**10 kDa heat shock protein, mitochondrial (Dmel\CG11267), Drosophila melanogaster**

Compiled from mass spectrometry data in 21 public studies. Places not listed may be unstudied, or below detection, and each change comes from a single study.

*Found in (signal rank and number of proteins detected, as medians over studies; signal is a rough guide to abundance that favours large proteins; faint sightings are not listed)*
  prepupa  rank 70 of 6900 (1 study)
  testis  rank 130 of 5700 (1 study)
  larva  rank 180 of 5100 (2 studies, 100 to 270)
  whole body  rank 180 of 4300 (2 studies, 130 to 240)
  S2 cells  rank 110 of 1400 (1 study)
  flight muscle  rank 150 of 2200 (1 study)
  S2 cells (Drosophila melanogaster with Cricket paralysis virus)  rank 97 of 750 (2 studies, 73 to 120)
  head  rank 410 of 5300 (3 studies, 190 to 830)
  S2R+ cells  rank 430 of 4200 (1 study)
  midgut  rank 410 of 1900 (2 studies, 160 to 660)
  embryo  rank 420 of 1600 (1 study)
  male accessory gland  rank 660 of 1500 (1 study)
  female reproductive tract  rank 770 of 1700 (1 study)

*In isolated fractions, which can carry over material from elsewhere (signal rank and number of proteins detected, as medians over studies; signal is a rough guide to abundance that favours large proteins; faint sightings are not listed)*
  brain, mitochondria  rank 71 of 2000 (1 study)
  L2-4 cells, membranes  rank 140 of 3900 (1 study)
  L2-4 cells, soluble nuclear extract  rank 240 of 3800 (1 study)
  L2-4 cells, cytoplasm  rank 350 of 3300 (1 study)
  S2 cells, lipid droplets  rank 460 of 4100 (1 study)
  L2-4 cells, chromatin  rank 480 of 3400 (1 study)

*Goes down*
  P. entomophila infection (6 h) vs uninfected [dissected guts of adult male Drosophila melanogaster]: 1.7× (n=5)
  P. entomophila infection (16 h) vs uninfected [dissected guts of adult male Drosophila melanogaster]: 1.6× (n=5)

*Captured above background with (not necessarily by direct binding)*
  Golgi Mgat2-TurboID vs cytosolic V5-TurboID labeling [NeutrAvidin pull-downs of biotinylated proteins from fat body of Drosophila melanogaster larvae 6 h after wing imaginal disc ablation]: 3.5× (n=3)
  cytosolic V5-TurboID vs lacZ without TurboID [NeutrAvidin pull-downs of biotinylated proteins from fat body of Drosophila melanogaster larvae 6 h after wing imaginal disc ablation]: quantified only in cytosolic V5-TurboID (n=3)
  Golgi Mgat2-TurboID vs cytosolic V5-TurboID labeling [NeutrAvidin pull-downs of biotinylated proteins from fat body of Drosophila melanogaster larvae 0 h after wing imaginal disc ablation]: 5.3× (n=3)

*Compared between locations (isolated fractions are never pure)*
  jump muscle vs flight muscle [Drosophila melanogaster]: 4.3× lower (n=2)